## Bacteroides thetaiotaomicron BT_0258 (Putative glucosamine-6-phosphate deaminase-like protein BT_0258)

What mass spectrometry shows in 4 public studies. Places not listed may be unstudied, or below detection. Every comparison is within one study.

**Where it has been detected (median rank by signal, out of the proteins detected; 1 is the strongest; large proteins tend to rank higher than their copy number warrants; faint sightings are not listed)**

cultured cells (Bacteroides thetaiotaomicron with Agathobacter rectalis)  #230 of 2000 (1 study)
cultured cells  #280 of 1900 (4 studies, 40 to 450)

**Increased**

Bacteroides thetaiotaomicron VPI-5482 cultures in minimal medium | egg-white protein vs glucose as sole carbon source | 1.7× (n=3)
Bacteroides thetaiotaomicron VPI-5482 cultures in minimal medium | mucin vs glucose as sole carbon source | 2.7× (n=3)
Bacteroides thetaiotaomicron VPI-5482 cultures in minimal medium | soy protein vs glucose as sole carbon source | 1.7× (n=3)
whole cells of Bacteroides thetaiotaomicron VPI-5482 | BT1221 (G6PDH) deletion vs wild type | 1.7× (n=6)
whole cells of Bacteroides thetaiotaomicron VPI-5482 | rokA (glucokinase) deletion vs wild type | 2.5× (n=5)
whole cells of Bacteroides thetaiotaomicron VPI-5482 | rokA deletion in ppGpp0 background vs ppGpp0 alone | 2.2× (n=6)